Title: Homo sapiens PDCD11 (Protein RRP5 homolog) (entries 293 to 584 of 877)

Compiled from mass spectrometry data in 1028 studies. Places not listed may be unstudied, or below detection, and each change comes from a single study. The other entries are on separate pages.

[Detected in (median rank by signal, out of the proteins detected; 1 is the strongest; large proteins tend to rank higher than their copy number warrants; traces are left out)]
- H4 cells | #1300 of 5100 (1 study)
- 143B cells | #1200 of 4500 (1 study)
- A2780 cells | #1500 of 7300 (3 studies, 1200 to 3100)
- H441 cells | #1600 of 7600 (3 studies, 820 to 1700)
- HT-29 cells | #1500 of 7100 (6 studies, 390 to 2300)
- Flp-In 293 cells | #1600 of 7700 (1 study)
- AML blasts | #1400 of 5800 (2 studies, 1200 to 1500)
- CCRF-CEM cells | #1100 of 3600 (1 study)
- CuFi-5 cells | #1100 of 3700 (1 study)
- A375R cells | #1400 of 5600 (1 study)
- SK-BR-3 cells | #1400 of 5600 (3 studies, 200 to 2300)
- MOLT-16 cells | #1100 of 3400 (1 study)
- HUVEC | #1500 of 6300 (6 studies, 620 to 2300)
- Huh1 cells | #1400 of 5900 (2 studies, 970 to 1900)
- A1847 cells | #1200 of 4400 (1 study)
- iPSC-derived astrocytes | #1500 of 6800 (4 studies, 1300 to 3600)
- Calu-3 cells | #1600 of 7400 (2 studies, 410 to 2800)
- DAOY cells | #1500 of 5900 (2 studies, 1300 to 1700)
- neural stem cells | #1700 of 8400 (2 studies, 1500 to 1900)
- VCaP cells | #1500 of 6300 (2 studies, 600 to 2400)
- P12-ICHIKAWA cells | #1100 of 3300 (1 study)
- neural progenitor cells | #1500 of 6500 (4 studies, 770 to 3000)
- HFF-1 cells | #1400 of 5400 (3 studies, 1100 to 3300)
- brainstem organoids | #1100 of 3000 (1 study)
- EA.hy926 cells | #1700 of 7900 (2 studies, 1300 to 2200)
- HEL cells | #1400 of 5500 (1 study)
- ARPE-19 cells | #1600 of 6600 (2 studies, 610 to 2500)
- HPB-ALL cells | #1100 of 3200 (1 study)
- imBMEP-A cells | #1200 of 3500 (1 study)
- ACH-3P cells | #990 of 2600 (1 study)
- AsPC-1 cells | #1200 of 4000 (3 studies, 550 to 1700)
- SW620 cells | #1600 of 6500 (5 studies, 550 to 1900)
- DLD-1 cells | #1200 of 3800 (9 studies, middle half 730 to 1700)
- 1411H cells | #900 of 2100 (1 study)
- skeletal muscle fibers | #1100 of 2800 (2 studies, 390 to 1700)
- SUP-T1 cells | #1100 of 3100 (1 study)
- NLF cells | #1200 of 3600 (1 study)
- SW480 cells | #1600 of 6700 (8 studies, middle half 730 to 2000)
- SiHa cells (Homo sapiens with Human papillomavirus type 16) | #1300 of 3900 (1 study)
- HEK293 Flp-In cells | #1800 of 8400 (1 study)
- induced neurons | #1700 of 6700 (4 studies, 1000 to 1900)
- pancreas | #1600 of 6200 (3 studies, 1400 to 2800)
- cancer-associated fibroblasts | #1700 of 6700 (2 studies, 570 to 2700)
- IGROV1 cells | #1500 of 5200 (1 study)
- Capan-2 cells | #1400 of 4900 (1 study)
- lymphoblastoid cells | #1200 of 3600 (2 studies, 430 to 2000)
- KM12C cells | #1700 of 6800 (1 study)
- HUVEC-CS cells | #1600 of 5900 (1 study)
- ES-2 cells | #1400 of 4800 (1 study)
- NCI-H23 cells | #1500 of 5400 (2 studies, 1300 to 1700)
- HK-2 cells (Homo sapiens with Severe acute respiratory syndrome coronavirus 2) | #1400 of 4300 (1 study)
- LP-1 cells | #1900 of 8100 (1 study)
- KM12SM cells | #1700 of 6700 (1 study)
- Ramos cells | #1400 of 4500 (5 studies, 420 to 4500)
- memory T cells | #1500 of 5500 (1 study)
- LPS141 cells | #1700 of 6600 (1 study)
- Jurkat cells | #1600 of 6200 (15 studies, middle half 1100 to 1900)
- SK-MEL-2 cells | #1700 of 6600 (1 study)
- NCI-H838 cells | #1200 of 3100 (1 study)
- UPMD2 cells | #1200 of 3200 (1 study)
- trophectoderm stem cells | #1200 of 3000 (1 study)
- bladder cancer cell lines | #1500 of 4900 (1 study)
- NIH:OVCAR-3 cells | #1500 of 4900 (1 study)
- peripheral blood leukocytes | #1400 of 4100 (1 study)
- trophoblast stem cells | #1500 of 5200 (2 studies, 840 to 2200)
- A431 cells | #1900 of 8000 (2 studies, 1300 to 2500)
- NCI-H2030 cells | #1600 of 5600 (2 studies, 1300 to 1900)
- T47D cells | #1600 of 5600 (5 studies, 280 to 2900)
- iPSC-derived cardiomyocyte differentiation culture | #1400 of 4400 (1 study)
- adipose-derived stem cells | #1200 of 3100 (1 study)
- MV4-11 cells | #1700 of 6300 (6 studies, 640 to 2900)
- brain endothelial cells | #2000 of 8500 (1 study)
- UMRC-2 cells | #1100 of 2400 (1 study)
- peripheral blood mononuclear cells | #1700 of 6100 (4 studies, 1200 to 4100)
- RPE1 cells | #1200 of 3000 (5 studies, 500 to 1600)
- OPM-2 cells | #2000 of 8100 (1 study)
- PEER cells | #1300 of 3400 (1 study)
- LM3 cells | #1600 of 5300 (1 study)
- pancreatic neuroendocrine neoplasm | #1800 of 7000 (1 study)
- HPAF-II cells | #1400 of 3800 (2 studies, 950 to 1800)
- C-28/I2 cells | #1400 of 3800 (1 study)
- MOLT-4 cells | #1700 of 5600 (2 studies, 760 to 2500)
- breast cell lines | #1100 of 2300 (1 study)
- activated CD4+ T cells | #1300 of 3400 (1 study)
- OVSAHO cells | #1600 of 5000 (1 study)
- iPSC-derived podocytes | #1300 of 3400 (1 study)
- QBI-293 cells | #1900 of 7000 (1 study)
- diffuse intrinsic pontine glioma cells | #1200 of 2600 (1 study)
- aortic endothelial cells | #2100 of 8600 (1 study)
- Merkel cell carcinoma xenograft tumor (Homo sapiens with Mus musculus) | #2400 of 11000 (1 study)
- intrahepatic cholangiocarcinoma cell lines | #1200 of 2700 (1 study)
- ovarian tumor | #2000 of 7300 (3 studies, 1800 to 3100)
- induced regulatory T cells | #1400 of 3500 (1 study)
- kidney endothelial cells | #2100 of 8500 (1 study)
- UPMM3 cells | #1300 of 3200 (1 study)
- bronchial epithelial cells | #1700 of 5500 (1 study)
- H460 cells | #1600 of 4800 (2 studies, 1400 to 1800)
- MKL-1 cells (Homo sapiens with Merkel cell polyomavirus) | #1500 of 3900 (1 study)
- lung endothelial cells | #2200 of 8500 (1 study)
- lung | #2300 of 9800 (2 studies, 1800 to 2900)
- SK-N-BE(2)-C cells | #1600 of 4700 (1 study)
- granulosa cells | #1700 of 5200 (2 studies, 1300 to 2100)
- HPDE cells | #1200 of 2500 (1 study)
- THP-1 macrophages | #1800 of 5500 (7 studies, 150 to 2900)
- T cells | #1600 of 4600 (4 studies, 600 to 3400)
- SaOS-2 cells | #1700 of 5400 (2 studies, 1200 to 2300)
- dermal lymphatic endothelial cells | #1600 of 4600 (1 study)
- ACHN cells | #1400 of 3400 (1 study)
- iPSC-derived neurons | #2000 of 6800 (6 studies, 510 to 4400)
- 92-1 cells | #1300 of 2900 (1 study)
- umbilical vein endothelial cells | #1800 of 5600 (4 studies, 1400 to 2500)
- brain microvascular endothelial cells | #1700 of 4900 (5 studies, 1400 to 3000)
- WaGa cells (Homo sapiens with Merkel cell polyomavirus) | #1600 of 4200 (1 study)
- AGS cells | #1800 of 5300 (3 studies, 1700 to 1800)
- glioblastoma cells | #2100 of 7200 (3 studies, 500 to 6700)
- skin tumor | #2000 of 6500 (1 study)
- colon organoids | #1800 of 5400 (2 studies)
- RPTEC/TERT1 cells | #1500 of 4000 (1 study)
- U251 cells | #2000 of 6600 (2 studies)
- A549-ACE2 cells (Homo sapiens with Severe acute respiratory syndrome-related coronavirus) | #1800 of 5700 (1 study)
- HBLAK cells | #1200 of 2400 (1 study)
- CD8+ CAR-T cells | #1900 of 6400 (1 study)
- LS174T cells | #1700 of 4700 (2 studies, 1400 to 1900)
- bronchial epithelial cells (Homo sapiens with Severe acute respiratory syndrome-related coronavirus) | #1800 of 5400 (1 study)
- H1299 cells | #1900 of 5900 (2 studies, 1000 to 2800)
- AML cells | #1900 of 5800 (4 studies, 61 to 2200)
- MFM223 and MDA-MB-231 cells | #2100 of 6900 (1 study)
- BT-474 cells | #1900 of 5800 (4 studies, 440 to 2500)
- SK-N-BE(2) cells | #2000 of 6600 (2 studies, 350 to 3700)
- HEK293A cells | #1700 of 4400 (1 study)
- mobilized peripheral blood CD34+ cells | #2300 of 8300 (1 study)
- bronchial epithelial cells (Homo sapiens with Severe acute respiratory syndrome coronavirus 2) | #1900 of 5400 (1 study)
- SW48 cells | #1500 of 3400 (1 study)
- intestinal epithelial cell monolayers | #1900 of 5500 (1 study)
- Caki-1 cells | #1500 of 3400 (1 study)
- colorectal tumor | #2000 of 6100 (3 studies, 1000 to 3000)
- patient-derived tumoroids | #2100 of 6600 (1 study)
- epidermal keratinocytes | #1500 of 3400 (2 studies, 1300 to 1700)
- SK-N-SH cells | #1500 of 3300 (1 study)
- coronary artery smooth muscle cells | #1600 of 4000 (1 study)
- C3A cells | #1500 of 3400 (1 study)
- esophagus | #2000 of 5800 (3 studies, 1500 to 2300)
- vertebra bone marrow | #1900 of 5400 (1 study)
- cardiac endothelial cells | #2400 of 8400 (1 study)
- kidney organoids | #1700 of 4200 (1 study)
- SeAx cells | #1600 of 3500 (1 study)
- NCI-H660 cells | #2600 of 9500 (1 study)
- pancreatic stellate cells | #1700 of 4200 (1 study)
- iPSC-derived macrophages | #2200 of 7200 (2 studies, 1300 to 3200)
- EGI-1 cells | #2000 of 5800 (1 study)
- metastatic pancreatic ductal adenocarcinoma tumor | #2200 of 7000 (1 study)
- HSMM-C3 cells | #1700 of 4100 (1 study)
- medulloblastoma | #2300 of 7700 (2 studies, 2200 to 2500)
- JHOC-5 cells | #2200 of 6900 (2 studies, 1800 to 2600)
- lymphoma cell lines | #2500 of 9100 (1 study)
- BPH1 cells | #1100 of 1600 (1 study)
- iPSC-derived endothelial cells | #2200 of 6700 (1 study)
- Huh7 xenograft tumor (Homo sapiens with Mus musculus) | #1800 of 4400 (1 study)
- LNCaP-abl cells | #1200 of 1900 (1 study)
- hepatocytes | #2000 of 5200 (2 studies)
- cardiac fibroblasts | #1700 of 3900 (1 study)
- medulloblastoma tumor | #2500 of 8300 (1 study)
- cerebral organoids | #2200 of 6100 (6 studies, 450 to 3300)
- A431/CCKBR cells | #1700 of 3500 (1 study)
- cholangiocytes | #2400 of 7500 (1 study)
- H1792 cells | #1500 of 2900 (1 study)
- soleus muscle | #2100 of 5800 (1 study)
- thymus | #1600 of 3100 (1 study)
- HSC-6 cells | #1600 of 3200 (1 study)
- SK-N-SH cells (Homo sapiens with Japanese encephalitis virus) | #1600 of 3200 (1 study)
- liver endothelial cells | #2600 of 8400 (1 study)
- SK-N-SH cells (Homo sapiens with West Nile virus) | #1600 of 3200 (1 study)
- cultured adipocytes | #2200 of 6000 (1 study)
- leukemic stem/progenitor cells | #2500 of 7800 (1 study)
- NUGC cells | #1400 of 2200 (1 study)
- cardiac organoids | #2300 of 6600 (1 study)
- KGN cells | #1800 of 4100 (1 study)
- CD3+ T cells | #1600 of 3100 (1 study)
- liver spheroids | #2200 of 5900 (1 study)
- SK-MEL-239 cells | #2000 of 4700 (1 study)
- myospheres | #1400 of 2500 (1 study)
- keratinocytes | #1900 of 4200 (4 studies, 1000 to 2900)
- DU145 cells | #2300 of 6200 (2 studies, 2100 to 2500)
- SCC-25 cells | #1700 of 3300 (1 study)
- CD8+ T cells | #1500 of 2600 (1 study)
- blood outgrowth endothelial cells | #2700 of 8300 (1 study)
- lung microvascular endothelial cells | #2000 of 4600 (1 study)
- epidermis | #1500 of 2600 (1 study)
- liver metastasis | #2500 of 7000 (1 study)
- PeTa cells | #1800 of 3700 (1 study)
- NCH82 cells | #1500 of 2600 (1 study)
- SK-OV-3 cells | #2100 of 4800 (3 studies, 1900 to 2800)
- ovarian carcinoma | #2000 of 4400 (1 study)
- articular chondrocytes | #2500 of 7200 (1 study)
- glioma stem cells | #2500 of 7000 (3 studies, 1900 to 2600)
- liver | #2200 of 5200 (4 studies, 1900 to 2600)
- SK-HEP-1 cells | #1800 of 3600 (1 study)
- SNU-387 cells | #2400 of 6300 (2 studies, 1200 to 3700)
- pancreatic tumor | #2800 of 8200 (2 studies, 2300 to 3300)
- NT2-D1 cells | #2100 of 4800 (1 study)
- IMR-32 cells | #1700 of 3200 (1 study)
- iPSC-derived microglia | #2500 of 6700 (2 studies, 1400 to 3600)
- monocyte-derived macrophages | #2500 of 6200 (2 studies, 1900 to 3100)
- SW1710 cells | #1600 of 2500 (1 study)
- conventional CD4+ T cells | #1700 of 3000 (1 study)
- epithelial cells | #1700 of 2900 (1 study)
- IMR-90 cells | #2700 of 7500 (1 study)
- colon cancer cells | #2500 of 6100 (1 study)
- regulatory T cells | #1800 of 3100 (1 study)
- craniopharyngioma | #1900 of 3600 (1 study)
- spleen | #1800 of 3200 (1 study)
- H1975 cells | #1800 of 3000 (1 study)
- hematopoietic stem cells | #1900 of 3500 (1 study)
- hCMEC/D3 cells | #2400 of 5500 (2 studies, 1600 to 3200)
- CD4+ CAR-T cells | #2300 of 5100 (1 study)
- podocytes | #1800 of 2900 (1 study)
- iPSC-derived retinal pigment epithelium | #2800 of 7600 (1 study)
- HLE-B3 cells | #2200 of 4600 (1 study)
- bronchoalveolar lavage fluid | #2200 of 4600 (1 study)
- EBC-1 cells | #2800 of 7100 (1 study)
- LGG275 astrocytoma cells | #2400 of 5300 (1 study)
- BT40 cells | #2300 of 4600 (1 study)
- JSQ-3 cells | #1900 of 3300 (1 study)
- CaOV3 cells | #2400 of 5000 (1 study)
- HSB-2 cells | #2000 of 3300 (1 study)
- skin fibroblasts | #2300 of 4400 (7 studies, 480 to 3000)
- blastocyst | #2600 of 5800 (1 study)
- pelvis | #2600 of 5400 (1 study)
- intracellular in epithelial cells (Pseudomonas aeruginosa with Homo sapiens) | #2300 of 4200 (1 study)
- QH cells | #2100 of 3500 (1 study)
- intestine | #1800 of 2600 (1 study)
- endothelial colony forming cells | #3200 of 8300 (1 study)
- H226 cells | #2000 of 3100 (1 study)
- prostate cancer organoids | #3000 of 7100 (1 study)
- skin organoid epidermis | #3000 of 7100 (1 study)
- pancreatic islets | #2700 of 5800 (2 studies, 1700 to 3700)
- H1944 cells | #1800 of 2700 (1 study)
- pancreatic tumor epithelium | #2000 of 3200 (1 study)
- colorectal adenoma | #2600 of 5200 (2 studies, 2100 to 3000)
- OMM2.5 cells | #2100 of 3400 (1 study)
- breast tumor | #2400 of 4600 (3 studies, 1700 to 2400)
- KARPAS-45 cells | #2100 of 3400 (1 study)
- heart left ventricle | #2700 of 5500 (3 studies, 240 to 5200)
- dermal fibroblasts | #2800 of 5900 (5 studies, 2200 to 3300)
- ECRF24 cells | #2100 of 3300 (1 study)
- HCT-15 cells | #2700 of 5400 (1 study)
- induced hepatocytes | #2800 of 5900 (1 study)
- stem cell-derived islets | #2500 of 4700 (1 study)
- limbal epithelial stem cells | #2400 of 4100 (1 study)
- jejunal enteroids | #3100 of 6700 (1 study)
- exocrine pancreas | #2900 of 5800 (2 studies)
- skin | #2700 of 5000 (4 studies, 1800 to 3600)
- cortical organoids | #2700 of 4900 (3 studies, 2500 to 3900)
- pelvis bone marrow | #2800 of 5500 (1 study)
- breast | #3100 of 6600 (2 studies, 1300 to 4900)
- colon mucosa | #2600 of 4600 (2 studies, 2400 to 2800)
- oral squamous cell carcinoma | #2600 of 4600 (1 study)
- epidermis of skin equivalent | #2300 of 3700 (1 study)
- lung tumor | #3100 of 6600 (3 studies, 2300 to 3900)
- meibomian gland carcinoma cells | #2400 of 3800 (1 study)
- bone marrow mesenchymal stromal cells | #3000 of 5800 (1 study)
- coronary artery endothelial cells | #2700 of 4800 (2 studies, 2200 to 3100)
- pluripotent stem cell-derived neurons | #2500 of 4100 (1 study)
- transplanted colon organoids | #2700 of 4700 (1 study)
- skin-derived mast cells | #2500 of 4100 (1 study)
- glioblastoma stem cells | #2300 of 3400 (1 study)
- KURAMOCHI cells | #2800 of 5100 (1 study)
- high-grade glioma | #2700 of 4600 (1 study)
- melanoma | #3500 of 7400 (2 studies, 1800 to 5100)
- GSC456 glioblastoma stem cells | #3400 of 7000 (1 study)
- HK-2 cells | #2700 of 4600 (2 studies, 2400 to 3100)
- hepatocyte spheroids | #2500 of 3700 (1 study)
- OECM-1 cells | #3400 of 6700 (1 study)
- exocrine pancreas parenchyma | #3200 of 5900 (1 study)
- prefrontal cortex | #3800 of 8500 (1 study)
- mammary xenograft tumor (Homo sapiens with Mus musculus) | #3700 of 8100 (1 study)
- skull bone marrow | #2800 of 4300 (1 study)
- brain organoids (Homo sapiens with Oropouche virus) | #3100 of 5200 (1 study)
- subcutaneous adipose tissue | #2700 of 3900 (1 study)
- colon | #2800 of 4400 (3 studies, 2700 to 3600)
- vertebra | #3200 of 5700 (1 study)
- kidney tubulointerstitium | #3600 of 6800 (1 study)
- myotubes | #3000 of 4800 (1 study)
- synovial fibroblasts | #3400 of 6000 (1 study)
- dental pulp stem cells | #2900 of 4400 (1 study)
- DKFZ-BT40 cells | #3300 of 5600 (1 study)
- double-positive cells | #3300 of 5800 (1 study)
- kidney | #3200 of 5200 (2 studies, 2700 to 3800)
- neurons | #3500 of 5800 (1 study)
- dentate gyrus | #3200 of 4900 (1 study)
- microglia | #3900 of 7200 (1 study)
- choroid plexus organoids | #3700 of 6300 (1 study)